## Pmp70, Peroxisomal membrane protein 70 kDa, isoform C in Drosophila melanogaster

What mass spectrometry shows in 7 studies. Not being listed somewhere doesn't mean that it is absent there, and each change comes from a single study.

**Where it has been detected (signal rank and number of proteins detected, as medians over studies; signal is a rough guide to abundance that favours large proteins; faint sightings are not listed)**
- midgut; rank 430 of 1400 (3 studies, 420 to 430)
- flight muscle; rank 1300 of 2200 (1 study)
- head; rank 2300 of 3800 (1 study)

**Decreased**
- midguts of w1118 Drosophila melanogaster animals; 0 h RPF vs -4 h RPF: 1.6-fold (n=4)

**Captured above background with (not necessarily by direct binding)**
- immunoprecipitates from DTME-crosslinked ovaries of Drosophila melanogaster; Zuc IP vs OreR control IP: 6.6-fold (n=3)

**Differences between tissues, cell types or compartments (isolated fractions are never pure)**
- Drosophila melanogaster; jump muscle vs flight muscle: 1.8-fold higher (n=2)